## putative heat shock 70 kda protein 5 (A0A0K8RIU3), Ixodes ricinus

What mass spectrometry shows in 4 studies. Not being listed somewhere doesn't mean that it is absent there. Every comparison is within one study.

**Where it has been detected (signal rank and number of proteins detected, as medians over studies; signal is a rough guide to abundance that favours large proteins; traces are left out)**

  midgut [#51 of 430 (3 studies, 42 to 110)]
  hemocytes [#48 of 220 (1 study)]

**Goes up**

  midgut of adult female Ixodes ricinus ticks; 1 day of feeding vs unfed: 2.5x (n=3)
  midgut of adult female Ixodes ricinus ticks; 3 days of feeding vs unfed: 2.7x (n=3)
  midgut of adult female Ixodes ricinus ticks; 5 days of feeding vs unfed: 3.6x (n=3)
  midgut of adult female Ixodes ricinus ticks; 4 days after detachment vs unfed: 3.5x (n=3); this study has 2 more such comparisons